# G3BP2 – G3BP stress granule assembly factor 2, Equus caballus [A0A9L0TGG6]

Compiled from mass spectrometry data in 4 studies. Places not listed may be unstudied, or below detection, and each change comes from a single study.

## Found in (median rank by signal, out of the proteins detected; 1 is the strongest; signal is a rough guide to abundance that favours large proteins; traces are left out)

  myofibroblasts: #1000 of 3200 (1 study)
  left ventricle: #1200 of 4500 (1 study)
  right ventricle: #1300 of 4600 (1 study)
  right atrium: #1400 of 4800 (1 study)
  left atrium: #1400 of 3500 (2 studies, 1200 to 1600)
  superficial digital flexor tendon: #2600 of 4600 (1 study)
  common digital extensor tendon: #2600 of 3800 (1 study)
  deep digital flexor tendon: #2700 of 3900 (1 study)